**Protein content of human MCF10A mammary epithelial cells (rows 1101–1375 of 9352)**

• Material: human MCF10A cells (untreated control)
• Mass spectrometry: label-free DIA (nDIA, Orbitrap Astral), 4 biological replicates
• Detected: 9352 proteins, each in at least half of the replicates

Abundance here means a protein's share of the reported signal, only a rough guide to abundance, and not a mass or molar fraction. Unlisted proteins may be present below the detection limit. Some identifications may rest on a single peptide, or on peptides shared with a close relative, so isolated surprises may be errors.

• EIF1B – Eukaryotic translation initiation factor 1b	150 ppm
• LRRC47 – Leucine-rich repeat-containing protein 47	150 ppm
• SNRPB2 – U2 small nuclear ribonucleoprotein B''	150 ppm
• GSN – Gelsolin	150 ppm
• VAMP3 – Vesicle-associated membrane protein 3	150 ppm
• STOML2 – Stomatin-like protein 2, mitochondrial	150 ppm
• RSU1 – Ras suppressor protein 1	150 ppm
• ENAH – Protein enabled homolog	150 ppm
• AP3B1 – AP-3 complex subunit beta-1	150 ppm
• C11orf97 – Uncharacterized protein C11orf97	150 ppm
• UBE2M – NEDD8-conjugating enzyme Ubc12	150 ppm
• RCC1 – Regulator of chromosome condensation	150 ppm
• XRN2 – 5'-3' exoribonuclease 2	150 ppm
• CKMT1A – Creatine kinase U-type, mitochondrial	150 ppm
• HNRNPUL1 – Heterogeneous nuclear ribonucleoprotein U-like protein 1	150 ppm
• CARS1 – Cysteine--tRNA ligase, cytoplasmic	150 ppm
• NUP93 – Nuclear pore complex protein Nup93	150 ppm
• MANF – Mesencephalic astrocyte-derived neurotrophic factor	150 ppm
• N4BP1 – NEDD4-binding protein 1	150 ppm
• TIMM13 – Mitochondrial import inner membrane translocase subunit Tim13	150 ppm
• SPINT1 – Kunitz-type protease inhibitor 1	150 ppm
• DNAJC9 – DnaJ homolog subfamily C member 9	150 ppm
• HNRNPUL2 – Heterogeneous nuclear ribonucleoprotein U-like protein 2	150 ppm
• ERGIC1 – Endoplasmic reticulum-Golgi intermediate compartment protein 1	150 ppm
• ME1 – NADP-dependent malic enzyme	150 ppm
• MRPS23 – Small ribosomal subunit protein mS23	150 ppm
• XPNPEP1 – Xaa-Pro aminopeptidase 1	150 ppm
• SAR1A – Small COPII coat GTPase SAR1A	150 ppm
• PYGL – Glycogen phosphorylase, liver form	150 ppm
• TOR1AIP1 – Torsin-1A-interacting protein 1	150 ppm
• CYFIP2 – Cytoplasmic FMR1-interacting protein 2	150 ppm
• NOLC1 – Nucleolar and coiled-body phosphoprotein 1	150 ppm
• ATL3 – Atlastin-3	150 ppm
• ISOC1 – Isochorismatase domain-containing protein 1	150 ppm
• SUCLG2 – Succinate--CoA ligase [GDP-forming] subunit beta, mitochondrial	150 ppm
• RTRAF – RNA transcription, translation and transport factor protein	150 ppm
• PLOD2 – Procollagen-lysine,2-oxoglutarate 5-dioxygenase 2	140 ppm
• RALA – Ras-related protein Ral-A	140 ppm
• CAVIN2 – Caveolae-associated protein 2	140 ppm
• TOMM22 – Mitochondrial import receptor subunit TOM22 homolog	140 ppm
• BRIX1 – Ribosome biogenesis protein BRX1 homolog	140 ppm
• TMX3 – Protein disulfide-isomerase TMX3	140 ppm
• SUGT1 – Protein SGT1 homolog	140 ppm
• DHCR24 – Delta(24)-sterol reductase	140 ppm
• SF1 – Splicing factor 1	140 ppm
• GCN1 – Stalled ribosome sensor GCN1	140 ppm
• TXNDC12 – Thioredoxin domain-containing protein 12	140 ppm
• CD109 – CD109 antigen	140 ppm
• H1-10 – Histone H1.10	140 ppm
• FXR2 – RNA-binding protein FXR2	140 ppm
• DKC1 – H/ACA ribonucleoprotein complex subunit DKC1	140 ppm
• TFG – Protein TFG	140 ppm
• RAB5C – Ras-related protein Rab-5C	140 ppm
• DERL1 – Derlin-1	140 ppm
• CHD4 – Chromodomain-helicase-DNA-binding protein 4	140 ppm
• LBR – Delta(14)-sterol reductase LBR	140 ppm
• RANGAP1 – Ran GTPase-activating protein 1	140 ppm
• PEPD – Xaa-Pro dipeptidase	140 ppm
• CHCHD3 – MICOS complex subunit MIC19	140 ppm
• SRPRB – Signal recognition particle receptor subunit beta	140 ppm
• PES1 – Pescadillo homolog	140 ppm
• GGCT – Gamma-glutamylcyclotransferase	140 ppm
• DHRS7 – Dehydrogenase/reductase SDR family member 7	140 ppm
• PRPF6 – Pre-mRNA-processing factor 6	140 ppm
• PPME1 – Protein phosphatase methylesterase 1	140 ppm
• DNAJA2 – DnaJ homolog subfamily A member 2	140 ppm
• GNAI2 – Guanine nucleotide-binding protein G(i) subunit alpha-2	140 ppm
• MTCH2 – Mitochondrial carrier homolog 2	140 ppm
• RPL37A – Large ribosomal subunit protein eL43	140 ppm
• VBP1 – Prefoldin subunit 3	140 ppm
• ITGB4 – Integrin beta-4	140 ppm
• RNPS1 – RNA-binding protein with serine-rich domain 1	140 ppm
• MAPK1 – Mitogen-activated protein kinase 1	140 ppm
• PDCD10 – Programmed cell death protein 10	140 ppm
• PITPNB – Phosphatidylinositol transfer protein beta isoform	140 ppm
• RBM39 – RNA-binding protein 39	140 ppm
• MIEN1 – Migration and invasion enhancer 1	140 ppm
• GTPBP4 – GTP-binding protein 4	140 ppm
• AKR1A1 – Aldo-keto reductase family 1 member A1	140 ppm
• REXO2 – Oligoribonuclease, mitochondrial	140 ppm
• GNAI3 – Guanine nucleotide-binding protein G(i) subunit alpha-3	140 ppm
• ACTL6A – Actin-like protein 6A	140 ppm
• PGRMC1 – Membrane-associated progesterone receptor component 1	140 ppm
• DSG2 – Desmoglein-2	140 ppm
• COLGALT1 – Procollagen galactosyltransferase 1	140 ppm
• CYB5A – Cytochrome b5	140 ppm
• SBDS – Ribosome maturation protein SBDS	140 ppm
• MPDU1 – Mannose-P-dolichol utilization defect 1 protein	140 ppm
• NDUFB4 – NADH dehydrogenase [ubiquinone] 1 beta subcomplex subunit 4	140 ppm
• NPC2 – NPC intracellular cholesterol transporter 2	140 ppm
• OCIAD1 – OCIA domain-containing protein 1	140 ppm
• EIF2A – Eukaryotic translation initiation factor 2A	140 ppm
• AHCYL1 – S-adenosylhomocysteine hydrolase-like protein 1	140 ppm
• DNAJA1 – DnaJ homolog subfamily A member 1	140 ppm
• SPCS3 – Signal peptidase complex subunit 3	130 ppm
• UBQLN4 – Ubiquilin-4	130 ppm
• PEA15 – Astrocytic phosphoprotein PEA-15	130 ppm
• MPST – 3-mercaptopyruvate sulfurtransferase	130 ppm
• GGH – Gamma-glutamyl hydrolase	130 ppm
• ASPH – Aspartyl/asparaginyl beta-hydroxylase	130 ppm
• TMCO1 – Calcium load-activated calcium channel	130 ppm
• SERPINB8 – Serpin B8	130 ppm
• SNRPGP15 – Putative small nuclear ribonucleoprotein G-like protein 15	130 ppm
• GLS – Glutaminase kidney isoform, mitochondrial	130 ppm
• RAB18 – Ras-related protein Rab-18	130 ppm
• SMC1B – Structural maintenance of chromosomes protein 1B	130 ppm
• SEC61G – Protein transport protein Sec61 subunit gamma	130 ppm
• AGR3 – Anterior gradient protein 3	130 ppm
• PYCARD – Apoptosis-associated speck-like protein containing a CARD	130 ppm
• SNAP91 – Clathrin coat assembly protein AP180	130 ppm
• CRKL – Crk-like protein	130 ppm
• NDUFA11 – NADH dehydrogenase [ubiquinone] 1 alpha subcomplex subunit 11	130 ppm
• MRPS7 – Small ribosomal subunit protein uS7m	130 ppm
• DPYSL3 – Dihydropyrimidinase-related protein 3	130 ppm
• TWF2 – Twinfilin-2	130 ppm
• PRRC1 – Protein PRRC1	130 ppm
• CPOX – Oxygen-dependent coproporphyrinogen-III oxidase, mitochondrial	130 ppm
• NDUFV1 – NADH dehydrogenase [ubiquinone] flavoprotein 1, mitochondrial	130 ppm
• SRSF10 – Serine/arginine-rich splicing factor 10	130 ppm
• SEC11A – Signal peptidase complex catalytic subunit SEC11A	130 ppm
• SRP54 – Signal recognition particle subunit SRP54	130 ppm
• PLOD3 – Multifunctional procollagen lysine hydroxylase and glycosyltransferase LH3	130 ppm
• HMGN1 – Non-histone chromosomal protein HMG-14	130 ppm
• TTC1 – Tetratricopeptide repeat protein 1	130 ppm
• SEC24C – Protein transport protein Sec24C	130 ppm
• CDH3 – Cadherin-3	130 ppm
• EBNA1BP2 – Probable rRNA-processing protein EBP2	130 ppm
• COX7A2 – Cytochrome c oxidase subunit 7A2, mitochondrial	130 ppm
• PIN4 – Peptidyl-prolyl cis-trans isomerase NIMA-interacting 4	130 ppm
• SCAMP3 – Secretory carrier-associated membrane protein 3	130 ppm
• NIPSNAP3A – Protein NipSnap homolog 3A	130 ppm
• FKBP5 – Peptidyl-prolyl cis-trans isomerase FKBP5	130 ppm
• CD151 – CD151 antigen	130 ppm
• TOMM70 – Mitochondrial import receptor subunit TOM70	130 ppm
• PGLS – 6-phosphogluconolactonase	130 ppm
• MYO1C – Unconventional myosin-Ic	130 ppm
• BTF3L4 – Transcription factor BTF3 homolog 4	130 ppm
• CBX5 – Chromobox protein homolog 5	130 ppm
• COPS4 – COP9 signalosome complex subunit 4	130 ppm
• PLD3 – 5'-3' exonuclease PLD3	130 ppm
• AP1G1 – AP-1 complex subunit gamma-1	130 ppm
• NCSTN – Nicastrin	130 ppm
• EPHA7 – Ephrin type-A receptor 7	130 ppm
• SRP68 – Signal recognition particle subunit SRP68	130 ppm
• TWF1 – Twinfilin-1	130 ppm
• ECI1 – Enoyl-CoA delta isomerase 1, mitochondrial	130 ppm
• RPL36A – Large ribosomal subunit protein eL42	130 ppm
• FKBP2 – Peptidyl-prolyl cis-trans isomerase FKBP2	130 ppm
• TIMM50 – Mitochondrial import inner membrane translocase subunit TIM50	130 ppm
• ECHDC1 – Ethylmalonyl-CoA decarboxylase	130 ppm
• MRPS34 – Small ribosomal subunit protein mS34	130 ppm
• DCTN2 – Dynactin subunit 2	130 ppm
• CTSC – Dipeptidyl peptidase 1	130 ppm
• MTHFD2 – Bifunctional methylenetetrahydrofolate dehydrogenase/cyclohydrolase, mitochondrial	130 ppm
• ASAH1 – Acid ceramidase	130 ppm
• UFL1 – E3 UFM1-protein ligase 1	130 ppm
• BUB3 – Mitotic checkpoint protein BUB3	130 ppm
• STOM – Stomatin	130 ppm
• PPAT – Amidophosphoribosyltransferase	130 ppm
• DNM3 – Dynamin-3	130 ppm
• GAR1 – H/ACA ribonucleoprotein complex subunit 1	130 ppm
• ANXA7 – Annexin A7	130 ppm
• MRPL11 – Large ribosomal subunit protein uL11m	130 ppm
• PBDC1 – Protein PBDC1	130 ppm
• COPG1 – Coatomer subunit gamma-1	130 ppm
• PCNA – Proliferating cell nuclear antigen	120 ppm
• MCM6 – DNA replication licensing factor MCM6	120 ppm
• MRPS2 – Small ribosomal subunit protein uS2m	120 ppm
• RECQL – ATP-dependent DNA helicase Q1	120 ppm
• LYPLAL1 – Lysophospholipase-like protein 1	120 ppm
• ARL3 – ADP-ribosylation factor-like protein 3	120 ppm
• MRPL34 – Large ribosomal subunit protein bL34m	120 ppm
• PPP3CA – Protein phosphatase 3 catalytic subunit alpha	120 ppm
• DUSP23 – Dual specificity protein phosphatase 23	120 ppm
• EHD1 – EH domain-containing protein 1	120 ppm
• PDLIM5 – PDZ and LIM domain protein 5	120 ppm
• MAP4K4 – Mitogen-activated protein kinase kinase kinase kinase 4	120 ppm
• PRRC2C – Protein PRRC2C	120 ppm
• DIS3 – Exosome complex exonuclease RRP44	120 ppm
• NSF – Vesicle-fusing ATPase	120 ppm
• VPS29 – Vacuolar protein sorting-associated protein 29	120 ppm
• KTN1 – Kinectin	120 ppm
• CLPP – ATP-dependent Clp protease proteolytic subunit, mitochondrial	120 ppm
• LONP1 – Lon protease homolog, mitochondrial	120 ppm
• OGDH – 2-oxoglutarate dehydrogenase complex component E1	120 ppm
• ARL8A – ADP-ribosylation factor-like protein 8A	120 ppm
• RMDN1 – Regulator of microtubule dynamics protein 1	120 ppm
• EML6 – Echinoderm microtubule-associated protein-like 6	120 ppm
• PGM2 – Phosphopentomutase	120 ppm
• TMEM33 – Transmembrane protein 33	120 ppm
• MRPS22 – Small ribosomal subunit protein mS22	120 ppm
• CTSA – Lysosomal protective protein	120 ppm
• PREP – Prolyl endopeptidase	120 ppm
• SH3GL2 – Endophilin-A1	120 ppm
• RPF2 – Ribosome production factor 2 homolog	120 ppm
• PRPS2 – Ribose-phosphate pyrophosphokinase 2	120 ppm
• RAB6A – Ras-related protein Rab-6A	120 ppm
• PCNP – PEST proteolytic signal-containing nuclear protein	120 ppm
• CDV3 – Protein CDV3 homolog	120 ppm
• STK26 – Serine/threonine-protein kinase 26	120 ppm
• UFM1 – Ubiquitin-fold modifier 1	120 ppm
• DNPH1 – 5-hydroxymethyl-dUMP N-hydrolase	120 ppm
• LSM8 – U6 snRNA-associated Sm-like protein LSm8	120 ppm
• GSS – Glutathione synthetase	120 ppm
• CLTB – Clathrin light chain B	120 ppm
• ASS1 – Argininosuccinate synthase	120 ppm
• IMPA1 – Inositol monophosphatase 1	120 ppm
• DPM1 – Dolichol-phosphate mannosyltransferase subunit 1	120 ppm
• PPP3R1 – Calcineurin subunit B type 1	120 ppm
• LAMTOR1 – Ragulator complex protein LAMTOR1	120 ppm
• ARFIP1 – Arfaptin-1	120 ppm
• NDUFS2 – NADH dehydrogenase [ubiquinone] iron-sulfur protein 2, mitochondrial	120 ppm
• NAPA – Alpha-soluble NSF attachment protein	120 ppm
• DPP3 – Dipeptidyl peptidase 3	120 ppm
• SURF4 – Surfeit locus protein 4	120 ppm
• PAK2 – Serine/threonine-protein kinase PAK 2	120 ppm
• MLEC – Malectin	120 ppm
• TOMM20 – Mitochondrial import receptor subunit TOM20 homolog	120 ppm
• CTPS1 – CTP synthase 1	120 ppm
• PRPF40A – Pre-mRNA-processing factor 40 homolog A	120 ppm
• NDUFAF2 – NADH dehydrogenase [ubiquinone] 1 alpha subcomplex assembly factor 2	120 ppm
• REEP5 – Receptor expression-enhancing protein 5	120 ppm
• CMC1 – COX assembly mitochondrial protein homolog	120 ppm
• SACM1L – Phosphatidylinositol-3-phosphatase SAC1	120 ppm
• PURA – Transcriptional activator protein Pur-alpha	120 ppm
• AGPS – Alkyldihydroxyacetonephosphate synthase, peroxisomal	120 ppm
• BRI3BP – BRI3-binding protein	120 ppm
• SGTA – Small glutamine-rich tetratricopeptide repeat-containing protein alpha	120 ppm
• ATP6V1B2 – V-type proton ATPase subunit B, brain isoform	120 ppm
• EBP – 3-beta-hydroxysteroid-Delta(8),Delta(7)-isomerase	120 ppm
• DDX27 – Probable ATP-dependent RNA helicase DDX27	120 ppm
• DDX46 – Probable ATP-dependent RNA helicase DDX46	120 ppm
• NOP2 – 28S rRNA (cytosine(4447)-C(5))-methyltransferase	120 ppm
• TMED2 – Transmembrane emp24 domain-containing protein 2	120 ppm
• MBOAT7 – Membrane-bound acylglycerophosphatidylinositol O-acyltransferase MBOAT7	120 ppm
• NFS1 – Cysteine desulfurase	120 ppm
• CNIH4 – Protein cornichon homolog 4	120 ppm
• BAG6 – Large proline-rich protein BAG6	120 ppm
• CAT – Catalase	120 ppm
• PRMT8 – Protein arginine N-methyltransferase 8	120 ppm
• TM9SF3 – Transmembrane 9 superfamily member 3	120 ppm
• SCARB2 – Lysosome membrane protein 2	120 ppm
• TM9SF2 – Transmembrane 9 superfamily member 2	120 ppm
• PKP3 – Plakophilin-3	120 ppm
• ACSL1 – Long-chain-fatty-acid--CoA ligase 1	120 ppm
• TACSTD2 – Tumor-associated calcium signal transducer 2	120 ppm
• NSUN2 – RNA cytosine C(5)-methyltransferase NSUN2	120 ppm
• UBE2R2 – Ubiquitin-conjugating enzyme E2 R2	120 ppm
• CCDC158 – Coiled-coil domain-containing protein 158	120 ppm
• ACTR3B – Actin-related protein 3B	120 ppm
• NOMO2 – BOS complex subunit NOMO2	120 ppm
• NDUFS3 – NADH dehydrogenase [ubiquinone] iron-sulfur protein 3, mitochondrial	120 ppm
• DBNL – Drebrin-like protein	120 ppm
• RHOC – Rho-related GTP-binding protein RhoC	120 ppm
• DSP – Desmoplakin	120 ppm
• TBL1XR1 – F-box-like/WD repeat-containing protein TBL1XR1	120 ppm
• HERC4 – Probable E3 ubiquitin-protein ligase HERC4	120 ppm
• CD63 – CD63 antigen	110 ppm
• DYNC1LI2 – Cytoplasmic dynein 1 light intermediate chain 2	110 ppm
• PDXK – Pyridoxal kinase	110 ppm
• USP10 – Ubiquitin carboxyl-terminal hydrolase 10	110 ppm
• AFG3L2 – Mitochondrial inner membrane m-AAA protease component AFG3L2	110 ppm
• TRMT10C – tRNA methyltransferase 10 homolog C	110 ppm
• AP2M1 – AP-2 complex subunit mu	110 ppm
• SEC23A – Protein transport protein Sec23A	110 ppm
• SNX2 – Sorting nexin-2	110 ppm
• EML2 – Echinoderm microtubule-associated protein-like 2	110 ppm
• CUL4B – Cullin-4B	110 ppm
• UBQLN2 – Ubiquilin-2	110 ppm
• CNP – 2',3'-cyclic-nucleotide 3'-phosphodiesterase	110 ppm
• CNN3 – Calponin-3	110 ppm
• LAMTOR3 – Ragulator complex protein LAMTOR3	110 ppm
• PAK1 – Serine/threonine-protein kinase PAK 1	110 ppm
• NCKAP1 – Nck-associated protein 1	110 ppm
• HEATR1 – HEAT repeat-containing protein 1	110 ppm